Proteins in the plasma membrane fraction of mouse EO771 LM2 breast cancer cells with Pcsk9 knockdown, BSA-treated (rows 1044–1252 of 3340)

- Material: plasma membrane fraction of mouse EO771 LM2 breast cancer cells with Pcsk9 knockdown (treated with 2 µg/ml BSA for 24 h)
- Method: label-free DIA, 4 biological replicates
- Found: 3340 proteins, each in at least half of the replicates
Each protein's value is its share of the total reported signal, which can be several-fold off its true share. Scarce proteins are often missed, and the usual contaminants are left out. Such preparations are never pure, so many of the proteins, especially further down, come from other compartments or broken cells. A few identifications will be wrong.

Pycr3: 160 ppm; Sec13: 150 ppm; Rhou: 150 ppm; Lrpprc: 150 ppm; Arpc5: 150 ppm; Rab9a: 150 ppm; Xrcc1: 150 ppm; Pdlim5: 150 ppm; Dnajc3: 150 ppm; Tacc1: 150 ppm; Ap1g1: 150 ppm; Tmx1: 150 ppm; Sugt1: 150 ppm; Blmh: 150 ppm; Hgsnat: 150 ppm; Fbl: 150 ppm; Eif3d: 150 ppm; Ube2z: 150 ppm; Pakap: 150 ppm; Atl2: 150 ppm; Klc1: 150 ppm; Plcd1: 150 ppm; Fus: 150 ppm; Pef1: 150 ppm; Cyp20a1: 150 ppm; Sae1: 150 ppm; Stk24: 150 ppm; Vamp7: 150 ppm.
Arhgef1: 150 ppm; Acaca: 150 ppm; Trip13: 150 ppm; Tbca: 150 ppm; Wdr77: 150 ppm; Pabpc4: 150 ppm; Eif2s2: 150 ppm; Nceh1: 150 ppm; Pygb: 150 ppm; Uap1l1: 150 ppm; Ptprj: 150 ppm; Tardbp: 150 ppm; Twf1: 150 ppm; Thop1: 150 ppm; Mlec: 150 ppm; Arhgef2: 150 ppm; Kpna6: 150 ppm; Pkp4: 150 ppm; Myo5a: 150 ppm; Xpot: 150 ppm; Rbm14: 150 ppm; Lnpk: 150 ppm; Drg2: 150 ppm; Bag2: 150 ppm; Etf1: 150 ppm; Sumo2: 150 ppm; Anxa3: 150 ppm; Cdc37: 150 ppm.
Mtap: 140 ppm; Stxbp1: 140 ppm; Acp1: 140 ppm; Pgrmc1: 140 ppm; Hyou1: 140 ppm; Grk6: 140 ppm; Rtcb: 140 ppm; Txndc5: 140 ppm; Spcs2: 140 ppm; Fam171a1: 140 ppm; Stx6: 140 ppm; Eef1e1: 140 ppm; Ptk2: 140 ppm; Fh: 140 ppm; Slc44a2: 140 ppm; Timm50: 140 ppm; Plcd3: 140 ppm; Rps26: 140 ppm; Hgs: 140 ppm; Tmed7: 140 ppm; Psmb5: 140 ppm; Map2k2: 140 ppm; Ddx19a: 140 ppm; Fhod1: 140 ppm; Eif3i: 140 ppm; Adrm1: 140 ppm; Ap1m1: 140 ppm; Hspa14: 140 ppm.
Sdha: 140 ppm; Actr1a: 140 ppm; Cdca3: 140 ppm; Tmem109: 140 ppm; Ddost: 140 ppm; Ddx39b: 140 ppm; Rpl37a: 140 ppm; Eif3j1/Eif3j2: 140 ppm; Pfdn2: 140 ppm; Tspan31: 140 ppm; Elp1: 140 ppm; Cox5a: 140 ppm; Nsdhl: 140 ppm; Atp6v0c: 140 ppm; Epb41: 140 ppm; Nolc1: 140 ppm; Mcm7: 140 ppm; Psma3: 140 ppm; Wbp2: 140 ppm; Fkbp3: 140 ppm; Plekhf1: 140 ppm; Atox1: 140 ppm; Cobll1: 140 ppm; Faf2: 140 ppm; Pik3c2a: 140 ppm; Cops3: 140 ppm; Sacm1l: 140 ppm; Sec11a: 140 ppm.
Anp32e: 140 ppm; Csnk2a1: 140 ppm; Kif5b: 140 ppm; Eva1b: 140 ppm; Atp13a3: 140 ppm; Adam15: 140 ppm; Tk1: 140 ppm; Flii: 140 ppm; Psmd7: 140 ppm; Itgb5: 140 ppm; Rbbp7: 130 ppm; Esyt1: 130 ppm; Ola1: 130 ppm; Cops5: 130 ppm; Atp11b: 130 ppm; Plpp2: 130 ppm; Ak2: 130 ppm; Glod4: 130 ppm; Psmd14: 130 ppm; Plaa: 130 ppm; Sdhb: 130 ppm; Aaas: 130 ppm; Acaa1a: 130 ppm; Plk1: 130 ppm; Clns1a: 130 ppm; Rela: 130 ppm; Iars1: 130 ppm; Ppp2r5d: 130 ppm.
Nckap1: 130 ppm; Api5: 130 ppm; Psmd12: 130 ppm; Frmd8: 130 ppm; Bzw1: 130 ppm; Erlin1: 130 ppm; Tcea1: 130 ppm; Ddx1: 130 ppm; Ubap2l: 130 ppm; Akr1a1: 130 ppm; Nradd: 130 ppm; Pcolce: 130 ppm; Eif3c: 130 ppm; Sgcd: 130 ppm; Ube2c: 130 ppm; Gclm: 130 ppm; Cmtm4: 130 ppm; Nop2: 130 ppm; Pex14: 130 ppm; Map4k4: 130 ppm; Tnfrsf10b: 130 ppm; Necap2: 130 ppm; Cul3: 130 ppm; Zdhhc5: 130 ppm; Emc2: 130 ppm; Pdlim4: 130 ppm; Pacc1: 130 ppm; Aco2: 130 ppm.
Smc2: 130 ppm; Rbm3: 130 ppm; Zbed5: 130 ppm; Chmp2a: 130 ppm; Mcm6: 130 ppm; Rwdd1: 130 ppm; Rap2a: 130 ppm; Gak: 130 ppm; Mad2l1: 130 ppm; Fbxo6: 130 ppm; Psmb8: 130 ppm; Anln: 130 ppm; Lrrc8a: 130 ppm; Lta4h: 130 ppm; Septin8: 130 ppm; Rbbp4: 130 ppm; Eif2a: 130 ppm; Slc44a1: 130 ppm; Nudcd3: 130 ppm; Ktn1: 130 ppm; Dnm1l: 130 ppm; Ppp2r5c: 130 ppm; Pfdn1: 130 ppm; Trim47: 130 ppm; Ugcg: 130 ppm; Brk1: 130 ppm; Pdcd5: 130 ppm; Larp1: 120 ppm.
Ecpas: 120 ppm; Get4: 120 ppm; Cox6b1: 120 ppm; Coro1b: 120 ppm; Plcb3: 120 ppm; Rab5b: 120 ppm; Dbn1: 120 ppm; Cyb5a: 120 ppm; Mcm3: 120 ppm; Tomm70: 120 ppm; Glrx5: 120 ppm; Snx5: 120 ppm; Yars1: 120 ppm.